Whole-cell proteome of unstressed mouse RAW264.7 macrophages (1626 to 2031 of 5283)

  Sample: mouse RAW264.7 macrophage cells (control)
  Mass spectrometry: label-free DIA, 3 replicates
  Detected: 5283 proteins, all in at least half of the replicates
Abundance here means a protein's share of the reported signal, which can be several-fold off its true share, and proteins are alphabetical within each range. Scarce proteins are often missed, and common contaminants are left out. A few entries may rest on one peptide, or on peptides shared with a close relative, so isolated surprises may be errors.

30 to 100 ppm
gene	protein
Aarsd1	Alanyl-tRNA editing protein Aarsd1
Abcd1	ATP-binding cassette sub-family D member 1
Abraxas2	BRISC complex subunit Abraxas 2
Acad8	Isobutyryl-CoA dehydrogenase, mitochondrial
Acot9	Acyl-coenzyme A thioesterase 9, mitochondrial
Acp6	Lysophosphatidic acid phosphatase type 6
Acsf3	Malonate--CoA ligase ACSF3, mitochondrial
Acsl5	Long-chain-fatty-acid--CoA ligase 5
Actl6a	Actin-like protein 6A
Acy1	Aminoacylase-1
Ada	Adenosine deaminase
Ado	2-aminoethanethiol dioxygenase
Adprh	ADP-ribosylhydrolase ARH1
Ak3	GTP:AMP phosphotransferase AK3, mitochondrial
Aldh16a1	Aldehyde dehydrogenase family 16 member A1
Amdhd2	N-acetylglucosamine-6-phosphate deacetylase
Ankfy1	Rabankyrin-5
Ano6	Anoctamin-6
Ap1g1	AP-1 complex subunit gamma-1
Ap2a2	AP-2 complex subunit alpha-2
Ap4b1	AP-4 complex subunit beta-1
Apmap	Adipocyte plasma membrane-associated protein
Apobr	Apolipoprotein B receptor
Appl2	DCC-interacting protein 13-beta
Aqr	RNA helicase aquarius
Arfgap2	ADP-ribosylation factor GTPase-activating protein 2
Arl2	ADP-ribosylation factor-like protein 2
Arl3	ADP-ribosylation factor-like protein 3
Arsb	Arylsulfatase B
As3mt	Arsenite methyltransferase
Asah1	Acid ceramidase
Atad1	Outer mitochondrial transmembrane helix translocase
Atg16l1	Autophagy-related protein 16-1
Atp5mj	ATP synthase F(0) complex subunit j, mitochondrial
Atp6v1d	V-type proton ATPase subunit D
Atp6v1f	V-type proton ATPase subunit F
Atp6v1g1	V-type proton ATPase subunit G 1
Atxn10	Ataxin-10
Bag2	BAG family molecular chaperone regulator 2
Bak1	Bcl-2 homologous antagonist/killer
Basp1	Brain acid soluble protein 1
Bcat1	Branched-chain-amino-acid aminotransferase, cytosolic
Bcl2l1	Bcl-2-like protein 1
Bcl7c	B-cell CLL/lymphoma 7 protein family member C
Bcs1l	Mitochondrial chaperone BCS1
Bdh1	D-beta-hydroxybutyrate dehydrogenase, mitochondrial
Bin2	Bridging integrator 2
Bloc1s2	Biogenesis of lysosome-related organelles complex 1 subunit 2
Blvrb	Flavin reductase (NADPH)
Bnip1	Vesicle transport protein SEC20
Brd4	Bromodomain-containing protein 4
Brk1	Protein BRICK1
Camk1	Calcium/calmodulin-dependent protein kinase type 1
Cbfb	Core-binding factor subunit beta
Ccdc43	Coiled-coil domain-containing protein 43
Ccz1	Vacuolar fusion protein CCZ1 homolog
Cd47	Leukocyte surface antigen CD47
Cd9	CD9 antigen
Cdipt	CDP-diacylglycerol--inositol 3-phosphatidyltransferase
Cdk2	Cyclin-dependent kinase 2
Cdk6	Cyclin-dependent kinase 6
Cebpz	CCAAT/enhancer-binding protein zeta
Cggbp1	CGG triplet repeat-binding protein 1
Chchd4	Mitochondrial intermembrane space import and assembly protein 40
Cherp	Calcium homeostasis endoplasmic reticulum protein
Chmp1a	Charged multivesicular body protein 1a
Chmp3	Charged multivesicular body protein 3
Ciapin1	Anamorsin
Clpx	ATP-dependent clpX-like chaperone, mitochondrial
Cmc1	COX assembly mitochondrial protein homolog
Cnpy4	Protein canopy homolog 4
Coasy	Bifunctional coenzyme A synthase
Commd3	COMM domain-containing protein 3
Comtd1	Catechol O-methyltransferase domain-containing protein 1
Cops6	COP9 signalosome complex subunit 6
Cops7a	COP9 signalosome complex subunit 7a
Coro1b	Coronin-1B
Cpox	Oxygen-dependent coproporphyrinogen-III oxidase, mitochondrial
Cpsf1	Cleavage and polyadenylation specificity factor subunit 1
Cpt2	Carnitine O-palmitoyltransferase 2, mitochondrial
Cpxm1	Probable carboxypeptidase X1
Creb1	Cyclic AMP-responsive element-binding protein 1
Creld2	Protein disulfide isomerase Creld2
Crocc	Rootletin
Cryl1	Lambda-crystallin homolog
Cryzl1	Quinone oxidoreductase-like protein 1
Csf1r	Macrophage colony-stimulating factor 1 receptor
Cstf3	Cleavage stimulation factor subunit 3
Ctr9	RNA polymerase-associated protein CTR9 homolog
Ctsl	Procathepsin L
Cul5	Cullin-5
Cyb5r1	NADH-cytochrome b5 reductase 1
Cybc1	Cytochrome b-245 chaperone 1
Dab2	Disabled homolog 2
Dapk3	Death-associated protein kinase 3
Dbnl	Drebrin-like protein
Dctn1	Dynactin subunit 1
Dctn3	Dynactin subunit 3
Dcun1d5	DCN1-like protein 5
Ddi2	Protein DDI1 homolog 2
Ddx54	ATP-dependent RNA helicase DDX54
Depdc1a	DEP domain-containing protein 1A
Dhx30	ATP-dependent RNA helicase DHX30
Dnajc7	DnaJ homolog subfamily C member 7
Dnajc9	DnaJ homolog subfamily C member 9
Dnase2	Deoxyribonuclease-2-alpha
Dnttip2	Deoxynucleotidyltransferase terminal-interacting protein 2
Dok3	Docking protein 3
Dpy30	Protein dpy-30 homolog
Dtymk	Thymidylate kinase
Echdc1	Ethylmalonyl-CoA decarboxylase
Eci1	Enoyl-CoA delta isomerase 1, mitochondrial
Edc4	Enhancer of mRNA-decapping protein 4
Eea1	Early endosome antigen 1
Eif1	Eukaryotic translation initiation factor 1
Elp1	Elongator complex protein 1
Epb41l2	Band 4.1-like protein 2
Ephx1	Epoxide hydrolase 1
Ermp1	Endoplasmic reticulum metallopeptidase 1
Exosc2	Exosome complex component RRP4
Exosc7	Exosome complex exonuclease RRP42
Exosc9	Exosome complex component RRP45
Fads2	Acyl-CoA 6-desaturase
Fdxr	NADPH:adrenodoxin oxidoreductase, mitochondrial
Fkbp5	Peptidyl-prolyl cis-trans isomerase FKBP5
Flii	Protein flightless-1 homolog
Fxyd2	Sodium/potassium-transporting ATPase subunit gamma
Galk2	N-acetylgalactosamine kinase
Gapvd1	GTPase-activating protein and VPS9 domain-containing protein 1
Gatad2a	Transcriptional repressor p66 alpha
Gatad2b	Transcriptional repressor p66-beta
Gatd1	Glutamine amidotransferase-like class 1 domain-containing protein 1
Gba1	Lysosomal acid glucosylceramidase
Gcat	2-amino-3-ketobutyrate coenzyme A ligase, mitochondrial
Gcsh	Glycine cleavage system H protein, mitochondrial
Get4	Golgi to ER traffic protein 4 homolog
Gfpt1	Glutamine--fructose-6-phosphate aminotransferase [isomerizing] 1
Gk	Glycerol kinase
Glrx5	Glutaredoxin-related protein 5, mitochondrial
Gltp	Glycolipid transfer protein
Gmds	GDP-mannose 4,6 dehydratase
Gnai3	Guanine nucleotide-binding protein G(i) subunit alpha-3
Gng10	Guanine nucleotide-binding protein G(I)/G(S)/G(O) subunit gamma-10
Gng12	Guanine nucleotide-binding protein G(I)/G(S)/G(O) subunit gamma-12
Gng5	Guanine nucleotide-binding protein G(I)/G(S)/G(O) subunit gamma-5
Gngt2	Guanine nucleotide-binding protein G(I)/G(S)/G(O) subunit gamma-T2
Gorasp2	Golgi reassembly-stacking protein 2
Gpd2	Glycerol-3-phosphate dehydrogenase, mitochondrial
Gpx1	Glutathione peroxidase 1
Gripap1	GRIP1-associated protein 1
Gtf2i	General transcription factor II-I
Gyg1	Glycogenin-1
Gys1	Glycogen [starch] synthase, muscle
H2-L	H-2 class I histocompatibility antigen, L-D alpha chain
Hagh	Hydroxyacylglutathione hydrolase, mitochondrial
Hddc2	5'-deoxynucleotidase HDDC2
Hdhd2	Haloacid dehalogenase-like hydrolase domain-containing protein 2
Heatr3	HEAT repeat-containing protein 3
Hibch	3-hydroxyisobutyryl-CoA hydrolase, mitochondrial
Hmox2	Heme oxygenase 2
Hnrnpul1	Heterogeneous nuclear ribonucleoprotein U-like protein 1
Hpf1	Histone PARylation factor 1
Hs2st1	Heparan sulfate 2-O-sulfotransferase 1
Hsd17b8	(3R)-3-hydroxyacyl-CoA dehydrogenase
Hspbp1	Hsp70-binding protein 1
Icam1	Intercellular adhesion molecule 1
Idi1	Isopentenyl-diphosphate Delta-isomerase 1
Impa2	Inositol monophosphatase 2
Irf2bp2	Interferon regulatory factor 2-binding protein 2
Irf5	Interferon regulatory factor 5
Iscu	Iron-sulfur cluster assembly enzyme ISCU
Itgb1	Integrin beta-1
Jpt1	Jupiter microtubule associated homolog 1
Lamtor4	Ragulator complex protein LAMTOR4
Larp4b	La-related protein 4B
Letm1	Mitochondrial proton/calcium exchanger protein
Lig1	DNA ligase 1
Lin7c	Protein lin-7 homolog C
Llgl1	Lethal(2) giant larvae protein homolog 1
Lpxn	Leupaxin
Lrch1	Leucine-rich repeat and calponin homology domain-containing protein 1
Lrpap1	Alpha-2-macroglobulin receptor-associated protein
Lsm12	Protein LSM12
Lta4h	Leukotriene A-4 hydrolase
Luc7l	Putative RNA-binding protein Luc7-like 1
Lyar	Cell growth-regulating nucleolar protein
Lyn	Tyrosine-protein kinase Lyn
Mak16	Protein MAK16 homolog
Man2b1	Lysosomal alpha-mannosidase
Mapk9	Mitogen-activated protein kinase 9
Mapkapk2	MAP kinase-activated protein kinase 2
Mcl1	Induced myeloid leukemia cell differentiation protein Mcl-1 homolog
Memo1	Protein MEMO1
Mesd	LRP chaperone MESD
Mix23	Protein MIX23
Mlec	Malectin
Mpeg1	Macrophage-expressed gene 1 protein
Mrpl13	Large ribosomal subunit protein uL13m
Mrpl39	Large ribosomal subunit protein mL39
Mrpl4	Large ribosomal subunit protein uL4m
Mrps21	Small ribosomal subunit protein bS21m
Mrps22	Small ribosomal subunit protein mS22
Mrps24	Small ribosomal subunit protein uS3m
Mrps26	Small ribosomal subunit protein mS26
Mta3	Metastasis-associated protein MTA3
Mydgf	Myeloid-derived growth factor
Myof	Myoferlin
Naa20	N-alpha-acetyltransferase 20
Naa25	N-alpha-acetyltransferase 25, NatB auxiliary subunit
Nagk	N-acetyl-D-glucosamine kinase
Napg	Gamma-soluble NSF attachment protein
Ncbp2	Nuclear cap-binding protein subunit 2
Nckap1l	Nck-associated protein 1-like
Ndufa9	NADH dehydrogenase [ubiquinone] 1 alpha subcomplex subunit 9, mitochondrial
Ndufab1	Acyl carrier protein, mitochondrial
Ndufb10	NADH dehydrogenase [ubiquinone] 1 beta subcomplex subunit 10
Ndufb11	NADH dehydrogenase [ubiquinone] 1 beta subcomplex subunit 11, mitochondrial
Ndufb6	NADH dehydrogenase [ubiquinone] 1 beta subcomplex subunit 6
Ndufb9	NADH dehydrogenase [ubiquinone] 1 beta subcomplex subunit 9
Necap2	Adaptin ear-binding coat-associated protein 2
Nfs1	Cysteine desulfurase
Nherf1	Na(+)/H(+) exchange regulatory cofactor NHE-RF1
Nif3l1	NIF3-like protein 1
Nnt	NAD(P) transhydrogenase, mitochondrial
Noc2l	Nucleolar complex protein 2 homolog
Nop14	Nucleolar protein 14
Nop16	Nucleolar protein 16
Npepps	Puromycin-sensitive aminopeptidase
Nras	GTPase NRas
Nsdhl	Sterol-4-alpha-carboxylate 3-dehydrogenase, decarboxylating
Nub1	NEDD8 ultimate buster 1
Nubp2	Cytosolic Fe-S cluster assembly factor NUBP2
Nudcd1	NudC domain-containing protein 1
Nup133	Nuclear pore complex protein Nup133
Nup160	Nuclear pore complex protein Nup160
Nup210	Nuclear pore membrane glycoprotein 210
Nup37	Nucleoporin Nup37
Nup50	Nuclear pore complex protein Nup50
Nup98	Nuclear pore complex protein Nup98-Nup96
Osbpl8	Oxysterol-binding protein-related protein 8
Osgep	tRNA N6-adenosine threonylcarbamoyltransferase
Papss1	Bifunctional 3'-phosphoadenosine 5'-phosphosulfate synthase 1
Pcca	Propionyl-CoA carboxylase alpha chain, mitochondrial
Pcmt1	Protein-L-isoaspartate(D-aspartate) O-methyltransferase
Pdcd10	Programmed cell death protein 10
Pdk1	[Pyruvate dehydrogenase (acetyl-transferring)] kinase isozyme 1, mitochondrial
Pds5a	Sister chromatid cohesion protein PDS5 homolog A
Pdxk	Pyridoxal kinase
Pdxp	Chronophin
Pfdn1	Prefoldin subunit 1
Pfdn6	Prefoldin subunit 6
Pgrmc1	Membrane-associated progesterone receptor component 1
Pign	GPI ethanolamine phosphate transferase 1
Pih1d1	PIH1 domain-containing protein 1
Pkn1	Serine/threonine-protein kinase N1
Plekho2	Pleckstrin homology domain-containing family O member 2
Pnkp	Bifunctional polynucleotide phosphatase/kinase
Pnp	Purine nucleoside phosphorylase
Pnpt1	Polyribonucleotide nucleotidyltransferase 1, mitochondrial
Polr1c	DNA-directed RNA polymerases I and III subunit RPAC1
Polr2b	DNA-directed RNA polymerase II subunit RPB2
Polr2k	DNA-directed RNA polymerases I, II, and III subunit RPABC4
Ppih	Peptidyl-prolyl cis-trans isomerase H
Ppme1	Protein phosphatase methylesterase 1
Ppp1r18	Phostensin
Ppp2ca	Serine/threonine-protein phosphatase 2A catalytic subunit alpha isoform
Ppp4c	Serine/threonine-protein phosphatase 4 catalytic subunit
Ppp5c	Serine/threonine-protein phosphatase 5
Pqbp1	Polyglutamine-binding protein 1
Prpf38a	Pre-mRNA-splicing factor 38A
Prpf4	U4/U6 small nuclear ribonucleoprotein Prp4
Prpsap1	Phosphoribosyl pyrophosphate synthase-associated protein 1
Prrc2c	Protein PRRC2C
Psip1	PC4 and SFRS1-interacting protein
Psmg1	Proteasome assembly chaperone 1
Pspc1	Paraspeckle component 1
Ptcd2	Pentatricopeptide repeat-containing protein 2, mitochondrial
Ptpn11	Tyrosine-protein phosphatase non-receptor type 11
Pum3	Pumilio homolog 3
Purb	Transcriptional regulator protein Pur-beta
Pus1	Pseudouridylate synthase 1 homolog
Qdpr	Dihydropteridine reductase
Rab3gap2	Rab3 GTPase-activating protein non-catalytic subunit
Rab3il1	Guanine nucleotide exchange factor for Rab-3A
Rab8b	Ras-related protein Rab-8B
Rad23a	UV excision repair protein RAD23 homolog A
Rbbp5	Retinoblastoma-binding protein 5
Rbm15	RNA-binding protein 15
Rcl1	RNA 3'-terminal phosphate cyclase-like protein
Rel	Proto-oncogene c-Rel
Riox1	Ribosomal oxygenase 1
Ripk3	Receptor-interacting serine/threonine-protein kinase 3
Rnf213	E3 ubiquitin-protein ligase RNF213
Rpe	Ribulose-phosphate 3-epimerase
Rpp30	Ribonuclease P protein subunit p30
Rps6ka3	Ribosomal protein S6 kinase alpha-3
Rrm1	Ribonucleoside-diphosphate reductase large subunit
Rufy1	RUN and FYVE domain-containing protein 1
Scamp3	Secretory carrier-associated membrane protein 3
Scpep1	Retinoid-inducible serine carboxypeptidase
Sec23a	Protein transport protein Sec23A
Sec61g	Protein transport protein Sec61 subunit gamma
Sec63	Translocation protein SEC63 homolog
Senp3	Sentrin-specific protease 3
Serpinb8	Serpin B8
Sf3b4	Splicing factor 3B subunit 4
Sfxn3	Sideroflexin-3
Slc16a1	Monocarboxylate transporter 1
Slc25a1	Tricarboxylate transport protein, mitochondrial
Slc25a24	Mitochondrial adenyl nucleotide antiporter SLC25A24
Slco4a1	Solute carrier organic anion transporter family member 4A1
Smarcb1	SWI/SNF-related matrix-associated actin-dependent regulator of chromatin subfamily B member 1
Smarce1	SWI/SNF-related matrix-associated actin-dependent regulator of chromatin subfamily E member 1
Smndc1	Survival of motor neuron-related-splicing factor 30
Snapin	SNARE-associated protein Snapin
Snrpe	Small nuclear ribonucleoprotein E
Snw1	SNW domain-containing protein 1
Snx27	Sorting nexin-27
Snx6	Sorting nexin-6
Spcs1	Signal peptidase complex subunit 1
Spout1	28S rRNA (uridine-N(3))-methyltransferase
Srp54	Signal recognition particle subunit SRP54
Srpk1	SRSF protein kinase 1
Srprb	Signal recognition particle receptor subunit beta
Srrm1	Serine/arginine repetitive matrix protein 1
Ssr3	Translocon-associated protein subunit gamma
Stat1	Signal transducer and activator of transcription 1
Sting1	Stimulator of interferon genes protein
Stub1	E3 ubiquitin-protein ligase CHIP
Stx4	Syntaxin-4
Stxbp2	Syntaxin-binding protein 2
Sugt1	Protein SGT1 homolog
Synm	Synemin
Taok3	Serine/threonine-protein kinase TAO3
Tbc1d15	TBC1 domain family member 15
Tbcc	Tubulin-specific chaperone C
Thoc2	THO complex subunit 2
Thumpd1	THUMP domain-containing protein 1
Thumpd3	tRNA (guanine(6)-N(2))-methyltransferase THUMP3
Thyn1	Thymocyte nuclear protein 1
Tigar	Fructose-2,6-bisphosphatase TIGAR
Timm10	Mitochondrial import inner membrane translocase subunit Tim10
Timm23	Mitochondrial import inner membrane translocase subunit Tim23
Tlr2	Toll-like receptor 2
Tm9sf2	Transmembrane 9 superfamily member 2
Tma7	Translation machinery-associated protein 7
Tmem11	Transmembrane protein 11, mitochondrial
Tmem167a	Protein kish-A
Tmem205	Transmembrane protein 205
Tmem38b	Trimeric intracellular cation channel type B
Tmlhe	Trimethyllysine dioxygenase, mitochondrial
Tnfaip8l2	Tumor necrosis factor alpha-induced protein 8-like protein 2
Tomm6	Mitochondrial import receptor subunit TOM6 homolog
Top2a	DNA topoisomerase 2-alpha
Tor1aip1	Torsin-1A-interacting protein 1
Trip13	Pachytene checkpoint protein 2 homolog
Trmt6	tRNA (adenine(58)-N(1))-methyltransferase non-catalytic subunit TRM6
Tsr1	Pre-rRNA-processing protein TSR1 homolog
Ttc39b	Tetratricopeptide repeat protein 39B
Ttll12	Tubulin--tyrosine ligase-like protein 12
Tubg1	Tubulin gamma-1 chain
Txnip	Thioredoxin-interacting protein
Txnrd2	Thioredoxin reductase 2, mitochondrial
Uba5	Ubiquitin-like modifier-activating enzyme 5
Uba6	Ubiquitin-like modifier-activating enzyme 6
Ubap2	Ubiquitin-associated protein 2
Ube2v2	Ubiquitin-conjugating enzyme E2 variant 2
Ube2z	Ubiquitin-conjugating enzyme E2 Z
Ube3a	Ubiquitin-protein ligase E3A
Ubl4a	Ubiquitin-like protein 4A
Ubl5	Ubiquitin-like protein 5
Ublcp1	Ubiquitin-like domain-containing CTD phosphatase 1
Ubqln2	Ubiquilin-2
Ubxn4	UBX domain-containing protein 4
Uck2	Uridine-cytidine kinase 2
Unc93b1	Protein unc-93 homolog B1
Uqcrq	Cytochrome b-c1 complex subunit 8
Urb1	Nucleolar pre-ribosomal-associated protein 1
Usp10	Ubiquitin carboxyl-terminal hydrolase 10
Usp13	Ubiquitin carboxyl-terminal hydrolase 13
Usp4	Ubiquitin carboxyl-terminal hydrolase 4
Usp9x	Ubiquitin carboxyl-terminal hydrolase 9X
Utp11	Probable U3 small nucleolar RNA-associated protein 11
Utp15	U3 small nucleolar RNA-associated protein 15 homolog
Utp18	U3 small nucleolar RNA-associated protein 18 homolog
Utp25	U3 small nucleolar RNA-associated protein 25 homolog
Vamp3	Vesicle-associated membrane protein 3
Vamp8	Vesicle-associated membrane protein 8
Vav1	Proto-oncogene vav
Vcl	Vinculin
Vkorc1	Vitamin K epoxide reductase complex subunit 1
Vps25	Vacuolar protein-sorting-associated protein 25
Vps26b	Vacuolar protein sorting-associated protein 26B
Vps33a	Vacuolar protein sorting-associated protein 33A
Vps36	Vacuolar protein-sorting-associated protein 36
Vta1	Vacuolar protein sorting-associated protein VTA1 homolog
Vti1b	Vesicle transport through interaction with t-SNAREs homolog 1B
Wdr18	WD repeat-containing protein 18
Wdr46	WD repeat-containing protein 46
Wdr75	WD repeat-containing protein 75
Yme1l1	ATP-dependent zinc metalloprotease YME1L1
Zc3h11a	Zinc finger CCCH domain-containing protein 11A
Zc3hav1	Zinc finger CCCH-type antiviral protein 1
Zmpste24	CAAX prenyl protease 1 homolog
Znf706	Zinc finger protein 706
Zw10	Centromere/kinetochore protein zw10 homolog